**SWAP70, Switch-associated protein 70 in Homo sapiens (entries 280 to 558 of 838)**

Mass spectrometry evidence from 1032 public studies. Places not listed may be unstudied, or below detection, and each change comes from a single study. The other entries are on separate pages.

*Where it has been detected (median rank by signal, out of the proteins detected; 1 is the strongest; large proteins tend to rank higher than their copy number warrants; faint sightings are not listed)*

- bronchial epithelial cells	#1400 of 4600 (2 studies, 790 to 2100)
- SW1990 cells	#1800 of 7000 (1 study)
- lung adenocarcinoma cells	#1800 of 7100 (2 studies, 1400 to 2200)
- iPSC-derived neuronal cells	#1900 of 7600 (1 study)
- NCI-H1975 cells	#1600 of 5500 (2 studies, 1200 to 2000)
- ACHN cells	#1300 of 3400 (1 study)
- KCNR cells	#2000 of 8700 (1 study)
- Ishikawa cells	#1600 of 5400 (2 studies, 760 to 2400)
- HEK293 Flp-In cells	#2000 of 8400 (1 study)
- honeycomb cyst airway	#1300 of 3500 (1 study)
- DKFZ-BT66 cells	#1600 of 5700 (1 study)
- 92-1 cells	#1200 of 2900 (1 study)
- cultured breast cell line	#1800 of 6900 (1 study)
- HFF-1 cells	#1500 of 4700 (4 studies, 940 to 2300)
- MAST109 cells	#2000 of 8700 (1 study)
- SK-N-SH cells (Homo sapiens with Severe acute respiratory syndrome coronavirus 2)	#1500 of 4600 (1 study)
- HPAC cells	#1400 of 4100 (2 studies, 1200 to 1600)
- SW480 and SW620 cells	#1300 of 3700 (1 study)
- UT-7 cells	#1700 of 5900 (1 study)
- HGEK-16 gingival keratinocytes (Homo sapiens with Aggregatibacter actinomycetemcomitans)	#1300 of 3300 (1 study)
- N/TERT keratinocytes	#1500 of 4700 (1 study)
- tear fluid	#1200 of 3000 (5 studies, 720 to 1500)
- JJN-3 cells	#2000 of 8400 (1 study)
- mitral valve	#1200 of 3000 (1 study)
- OCI cells	#1200 of 2900 (1 study)
- anterior lens capsule	#1600 of 5500 (1 study)
- LN-18 cells	#1100 of 2300 (1 study)
- metastatic pancreatic ductal adenocarcinoma tumor	#1900 of 7000 (1 study)
- SUM159PT cells	#1700 of 5600 (5 studies, 1000 to 2200)
- olfactory neuroepithelial cells	#1200 of 2900 (1 study)
- low-density neutrophils	#1300 of 3200 (1 study)
- A549 cells (Homo sapiens with Influenza A virus)	#1900 of 7100 (4 studies, 1300 to 2400)
- RKO cells	#1700 of 5600 (8 studies, middle half 1400 to 1800)
- HFF-1 cells (Homo sapiens with Human betaherpesvirus 5)	#1600 of 5100 (1 study)
- glomeruli	#1400 of 4000 (2 studies, 1300 to 1600)
- H4 neuroglioma cells	#1300 of 3500 (1 study)
- placental villi (Homo sapiens with Zika virus)	#1300 of 3200 (1 study)
- breast tumor	#1500 of 4100 (5 studies, 970 to 2200)
- QBI-293 cells	#1900 of 7000 (1 study)
- HMEC-1 cells	#1300 of 3300 (1 study)
- kidney cortex	#1600 of 4600 (2 studies, 1000 to 2100)
- testis	#1700 of 5700 (1 study)
- bone marrow mesenchymal stromal cells	#1600 of 4800 (2 studies, 1200 to 2000)
- pericytes	#1900 of 6500 (1 study)
- endometrial stromal cells	#830 of 1300 (1 study)
- COR-L24 cells	#2200 of 8500 (1 study)
- T-ALL cells	#2000 of 7500 (1 study)
- monocyte-derived dendritic cells	#1100 of 2100 (1 study)
- SCaBER cells	#1700 of 5400 (1 study)
- triple-negative breast cancer cells	#1100 of 2300 (1 study)
- intermediate monocytes	#1500 of 4100 (1 study)
- lentoid bodies	#2200 of 8700 (1 study)
- SW480 cells	#2000 of 6900 (7 studies, 870 to 4900)
- A549 cells (Homo sapiens with Human adenovirus C serotype 5)	#1800 of 5600 (1 study)
- MOLM-13 cells	#1800 of 5800 (3 studies, 1100 to 2200)
- U-87 MG cells	#1700 of 5200 (4 studies, 1200 to 2200)
- SET-2 cells	#1800 of 5900 (1 study)
- cultured cancer cells	#2200 of 8300 (1 study)
- iPSC-derived cardiomyocyte differentiation culture	#1600 of 4400 (1 study)
- kidney tubulointerstitium	#2000 of 6800 (1 study)
- coronary artery smooth muscle cells	#1500 of 3800 (1 study)
- C-28/I2 cells	#1500 of 3800 (1 study)
- glioblastoma cells	#2000 of 6800 (4 studies, 910 to 2300)
- RCC4 cells	#1900 of 6300 (1 study)
- Mast97 cells	#2300 of 8700 (1 study)
- SIG-M5 cells	#1900 of 5800 (1 study)
- pancreatic cancer cells	#1900 of 6300 (3 studies, 1700 to 2900)
- vertebra	#1800 of 5700 (1 study)
- bone marrow plasma cells	#1900 of 5900 (1 study)
- SUIT-2 cells	#1100 of 2100 (1 study)
- embryonic stem cells	#2100 of 7200 (5 studies, 890 to 2600)
- thyroid	#1200 of 2200 (1 study)
- ChiPS4 cells	#1500 of 3900 (1 study)
- Caco-2 cells	#1700 of 4900 (6 studies, 1000 to 2300)
- ocular surface	#990 of 1600 (1 study)
- kidney organoids	#1500 of 3500 (1 study)
- KM12SM cells	#2000 of 6700 (1 study)
- choroid plexus organoids	#2000 of 6300 (1 study)
- MUTZ-3 cells	#1600 of 4200 (1 study)
- Capan-2 cells	#1200 of 2400 (3 studies, 1200 to 1600)
- OECM-1 cells	#2000 of 6700 (1 study)
- muscle-tendon tissue	#1400 of 3000 (1 study)
- brown adipocytes	#1400 of 3100 (1 study)
- low-grade serous ovarian carcinoma cell lines	#1900 of 5500 (1 study)
- podocytes	#1300 of 2700 (2 studies, 930 to 1700)
- iPSC-derived cardiac cells	#2100 of 6800 (1 study)
- keratinocytes	#1600 of 4100 (6 studies, 1000 to 2000)
- HCT-15 cells	#1900 of 5900 (2 studies, 1300 to 2600)
- cartilage chondrocytes	#1400 of 3100 (1 study)
- RPTEC/TERT1 cells	#1500 of 3300 (2 studies, 1400 to 1500)
- placental villi	#1400 of 3200 (1 study)
- astrocytes (Homo sapiens with Severe acute respiratory syndrome coronavirus 2)	#1900 of 5600 (1 study)
- SNU-387 cells	#2000 of 6300 (2 studies, 1800 to 2300)
- melanoma tumor	#1300 of 2700 (1 study)
- Calu-3 cells (Homo sapiens with Severe acute respiratory syndrome coronavirus 2)	#2200 of 7400 (4 studies, 1200 to 3200)
- OCI-AML2 cells	#1900 of 5200 (2 studies, 1200 to 2500)
- skull	#1800 of 5100 (1 study)
- SK-MEL-2 cells	#2100 of 6600 (1 study)
- proximal tubular epithelial cells	#2100 of 6400 (1 study)
- Jurkat cells	#2100 of 6500 (11 studies, middle half 1600 to 2900)
- Huh1 cells	#2000 of 5900 (2 studies, 1400 to 2600)
- BT-474 cells	#2000 of 5800 (4 studies, 1200 to 2600)
- visceral adipose tissue	#1300 of 2500 (1 study)
- skeletal muscle myotubes	#1500 of 3400 (2 studies, 1200 to 1900)
- MDA-MB-231-LM2 cells	#2000 of 5600 (1 study)
- monocytes (Homo sapiens with Zika virus)	#1400 of 2800 (1 study)
- DLD-1 cells	#2100 of 6600 (5 studies, 2000 to 2600)
- olfactory mucosa	#1500 of 3300 (1 study)
- LS1034 cells	#2300 of 7900 (1 study)
- HPAF-II cells	#1900 of 4900 (1 study)
- AML cells	#2000 of 5800 (4 studies, 1100 to 2800)
- KM12L4a cells	#2000 of 5600 (1 study)
- HT-29 cells	#2300 of 7500 (5 studies, 1300 to 5600)
- THP-1 cells (Homo sapiens with Semliki Forest virus)	#1900 of 4900 (1 study)
- U2OS cells	#2000 of 5400 (17 studies, middle half 1600 to 2200)
- dorsolateral prefrontal cortex	#1400 of 2800 (1 study)
- 143B cells	#1800 of 4500 (1 study)
- induced pluripotent stem cells	#2400 of 7700 (13 studies, middle half 1900 to 2900)
- AC16 cells	#2200 of 6500 (2 studies, 2000 to 2400)
- subcutaneous adipose tissue	#1900 of 4800 (2 studies, 1500 to 2300)
- RPE1 cells	#1800 of 4600 (3 studies, 1200 to 1900)
- epithelial cells	#1400 of 2900 (1 study)
- LPS141 cells	#2200 of 6600 (1 study)
- NT2-D1 cells	#1900 of 4800 (1 study)
- KGN cells	#1700 of 4100 (3 studies, 1100 to 1800)
- hESC-derived organoids	#2300 of 7200 (1 study)
- myotubes	#1600 of 3500 (2 studies, 1400 to 1800)
- skin	#1600 of 3600 (8 studies, middle half 1200 to 1900)
- liver metastasis	#2300 of 7000 (1 study)
- AsPC-1 cells	#1900 of 4600 (2 studies, 1600 to 2100)
- astrocytes (Homo sapiens with Human immunodeficiency virus 1 with Severe acute respiratory syndrome coronavirus 2)	#2000 of 5600 (1 study)
- right atrium	#2000 of 5200 (2 studies, 1600 to 2400)
- KM12 cells	#1800 of 4300 (1 study)
- meningioma	#1300 of 2100 (1 study)
- skeletal muscle	#1600 of 3500 (2 studies, 120 to 3200)
- NB4 cells	#1900 of 4900 (2 studies, 1500 to 2400)
- SW620 cells	#2300 of 6700 (4 studies, 1200 to 3000)
- macrophages	#1700 of 3600 (2 studies, 1200 to 2100)
- organotypic epidermis	#2300 of 6700 (1 study)
- pancreatic islets	#2100 of 5800 (2 studies, 880 to 3400)
- HMC3 cells	#2500 of 8100 (2 studies, 1500 to 3600)
- cultured adipocytes	#2200 of 6000 (1 study)
- high-grade glioma	#1700 of 3500 (2 studies, 1300 to 2000)
- SH-SY5Y cells	#2400 of 7500 (13 studies, middle half 1900 to 3000)
- gingival crevicular fluid (Homo sapiens with microbial community)	#1400 of 2500 (1 study)
- OV81.2 cells	#2400 of 7200 (1 study)
- ovarian carcinoma	#1900 of 4400 (1 study)
- H1299 cells	#2400 of 7300 (3 studies, 1300 to 3100)
- H9 embryonic stem cells	#1900 of 4600 (1 study)
- T24 cells	#1600 of 3000 (3 studies, 490 to 2200)
- thyroid gland	#1800 of 4100 (2 studies, 1600 to 2100)
- esophagus	#1700 of 3400 (5 studies, 1000 to 2300)
- aortic smooth muscle cells	#2100 of 5300 (1 study)
- white matter	#2400 of 6900 (1 study)
- KM12C cells	#2400 of 6800 (1 study)
- A431/CCKBR cells	#1700 of 3500 (1 study)
- MM.1S cells	#2200 of 5900 (5 studies, 920 to 4000)
- epithelium overlying fibroblastic foci	#1500 of 2500 (1 study)
- Huh7 cells	#2500 of 7300 (10 studies, middle half 1000 to 3400)
- A549 cells (Homo sapiens with Influenza B virus)	#2100 of 5300 (1 study)
- EGI-1 cells	#2200 of 5800 (1 study)
- Ewing sarcoma xenograft tumors (Homo sapiens with Mus musculus)	#2200 of 5600 (1 study)
- T2 cells	#2000 of 4700 (1 study)
- WM-266-4 cells	#1500 of 2500 (1 study)
- thoracic aorta	#2400 of 6800 (1 study)
- heart left ventricle	#2400 of 6800 (2 studies, 1200 to 3700)
- astrocytes	#1900 of 4000 (3 studies, 880 to 2300)
- glomerulus	#1300 of 1900 (3 studies, 1200 to 2100)
- tumor interstitial fluid	#1400 of 2200 (1 study)
- H441 cells	#2600 of 7700 (2 studies, 2400 to 2900)
- SCC13 cells	#2000 of 4400 (1 study)
- ascending colon	#1400 of 2300 (1 study)
- kidney	#2000 of 4500 (3 studies, 1700 to 2000)
- left atrial appendage	#1400 of 2200 (1 study)
- Flp-In 293 cells	#2600 of 7700 (1 study)
- iPS cells	#1900 of 3800 (4 studies, 1500 to 2400)
- fibroblastic foci	#1600 of 2700 (1 study)
- bone marrow mesenchymal progenitor cells	#1800 of 3500 (1 study)
- HEK293T cells	#2400 of 6000 (32 studies, middle half 1900 to 3200)
- perirhinal cortex	#2100 of 4900 (1 study)
- HEK293T cells (Homo sapiens with Severe acute respiratory syndrome coronavirus 2)	#2200 of 5200 (1 study)
- hematopoietic stem cells	#1800 of 3500 (1 study)
- colon mucosa	#2100 of 4600 (2 studies, 1900 to 2300)
- patient-derived tumoroids	#2500 of 6600 (1 study)
- DAOY cells	#2600 of 7000 (1 study)
- NCI-H838 cells	#1700 of 3100 (1 study)
- AMO-1 cells	#1900 of 3900 (2 studies, 1400 to 2400)
- peripheral blood leukocytes	#2000 of 4100 (1 study)
- colon	#2100 of 4400 (5 studies, 1300 to 2600)
- peripheral blood AML blasts	#2300 of 5500 (1 study)
- NCI-H23 cells	#2300 of 5400 (2 studies, 1500 to 3100)
- HEL cells	#2300 of 5500 (1 study)
- PL45 cells	#1600 of 2500 (1 study)
- HBEC3-KT cells	#2200 of 4600 (1 study)
- adrenal gland	#2600 of 6900 (2 studies, 2300 to 3000)
- nasal epithelium ALI culture (Homo sapiens with Severe acute respiratory syndrome coronavirus 2)	#2100 of 4300 (1 study)
- PC-3 cells	#2400 of 5800 (10 studies, middle half 1900 to 2600)
- left atrium	#2300 of 5300 (1 study)
- neural stem cells	#2900 of 8400 (2 studies, 2700 to 3200)
- SU.86.86 cells	#2900 of 7900 (1 study)
- ERα-CALUX cells	#2200 of 4700 (1 study)
- urinary bladder	#2200 of 4600 (1 study)
- MCF-7 cells	#2800 of 7200 (15 studies, middle half 2400 to 3300)
- CD34+ bone marrow cells	#2100 of 4100 (1 study)
- cholangiocytes	#2800 of 7500 (1 study)
- 2102Ep cells	#1900 of 3200 (1 study)
- iPSC-derived cardiomyocytes	#2600 of 6400 (4 studies, 1600 to 3700)
- Huh7 cells (Homo sapiens with Severe acute respiratory syndrome coronavirus 2)	#2500 of 5900 (2 studies, 1700 to 3300)
- epidermis of skin equivalent	#2000 of 3700 (1 study)
- peripheral blood leukemia cells	#2500 of 5600 (3 studies, 1900 to 2700)
- HCT116 cells	#2600 of 6000 (24 studies, middle half 1900 to 2800)
- left ventricle	#2500 of 5600 (4 studies, 2100 to 3100)
- OCI-AML3 cells	#2600 of 6000 (1 study)
- VCaP cells	#2800 of 7100 (1 study)
- SQ20B cells	#1900 of 3200 (1 study)
- 293T cells	#2400 of 5400 (2 studies, 1900 to 2900)
- SK-MEL-239 cells	#2300 of 4700 (1 study)
- 293T cells (Homo sapiens with Severe acute respiratory syndrome coronavirus 2)	#2900 of 7600 (1 study)
- glioblastoma tumor	#1900 of 3100 (1 study)
- Calu-3 cells	#2900 of 7400 (2 studies, 2700 to 3100)
- KURAMOCHI cells	#2400 of 5100 (1 study)
- HCC1937 cells	#2200 of 4100 (1 study)
- frontal cortex	#2500 of 5500 (2 studies, 2200 to 2800)
- MCF10A cells	#2900 of 7200 (5 studies, 330 to 4200)
- entorhinal cortex	#2400 of 4800 (1 study)
- cerebral organoids	#2700 of 6500 (6 studies, 1900 to 3600)
- femoral artery	#2100 of 3600 (1 study)
- oral squamous cell carcinoma	#2300 of 4600 (1 study)
- tumor-associated macrophages	#2300 of 4700 (2 studies, 1100 to 3600)
- aortic valve	#2100 of 3800 (1 study)
- A375R cells	#2600 of 5600 (1 study)
- pluripotent stem cells	#2600 of 5600 (1 study)
- NCI-H2030 cells	#2600 of 5600 (2 studies)
- vertebra bone marrow	#2600 of 5400 (1 study)
- germinal vesicle oocytes	#2700 of 6000 (1 study)
- nasal epithelium ALI culture	#2300 of 4300 (1 study)
- cortical organoids	#2400 of 4900 (3 studies, 2400 to 3100)
- sperm	#2500 of 5000 (3 studies, 1700 to 4100)
- intestinal organoid monolayers (Homo sapiens with microbial community)	#2800 of 6300 (1 study)
- HEK293 cells	#2900 of 7100 (30 studies, middle half 2100 to 4100)
- skull bone marrow	#2300 of 4300 (1 study)
- 2-cell embryo	#2700 of 6100 (1 study)
- Huh7 cells (Homo sapiens with SARS coronavirus)	#2800 of 6500 (1 study)
- exocrine pancreas	#2700 of 5800 (2 studies, 2600 to 2800)
- MV4-11 cells	#2900 of 6700 (5 studies, 1700 to 3300)
- HUVEC-CS cells	#2700 of 5900 (1 study)
- pelvis	#2600 of 5400 (1 study)
- gastric cancer cell lines	#3100 of 7500 (1 study)
- SCC61 cells	#2000 of 3300 (1 study)
- iPSC-derived neural cells	#3200 of 8300 (1 study)
- substantia nigra	#2600 of 5200 (1 study)
- myocardium	#2800 of 6000 (1 study)
- OVCAR-3 cells	#3300 of 8700 (2 studies, 3200 to 3500)
- pelvis bone marrow	#2700 of 5500 (1 study)
- stratum corneum	#2100 of 3500 (1 study)
- cerebral cortex	#2800 of 6200 (2 studies, 2300 to 3400)
- neural progenitor cells	#3100 of 7300 (3 studies, 2500 to 3500)
- epidermal keratinocytes	#2100 of 3400 (2 studies, 1700 to 2500)
- craniopharyngioma	#2600 of 5300 (1 study)
- SiHa cells (Homo sapiens with Human papillomavirus type 16)	#2300 of 3900 (1 study)
- CA1 region of hippocampus	#2600 of 5300 (1 study)
- colorectal cancer organoids	#2900 of 6300 (2 studies, 2000 to 3800)
- A2780 cells	#3100 of 7300 (3 studies, 3100 to 3700)
- ileum	#2200 of 3500 (1 study)
- H1792 cells	#2000 of 2900 (1 study)
- colorectal tumor	#3100 of 7000 (2 studies, 2400 to 3700)
- Panc 10.05 cells	#2700 of 5500 (1 study)
- A375 cells	#2900 of 6000 (12 studies, middle half 2400 to 3300)
- colon cancer cells	#2900 of 6100 (1 study)
- transplanted colon organoids	#2500 of 4700 (1 study)
- EBC-1 cells	#2600 of 5000 (2 studies, 1900 to 3400)
- NIH:OVCAR-3 cells	#2600 of 4900 (1 study)
- colon organoids	#2800 of 5400 (2 studies, 2100 to 3400)
- intestinal epithelial cell monolayers	#2800 of 5500 (1 study)
- WPMY-1 cells	#2100 of 3100 (1 study)
- Flp-In T-REx 293 cells	#3400 of 8300 (1 study)
- granulosa cells	#2700 of 5200 (2 studies, 2100 to 3400)
- IMR-90 cells	#3300 of 7500 (1 study)
- iPSC-derived astrocytes	#3100 of 6800 (4 studies, 2700 to 3900)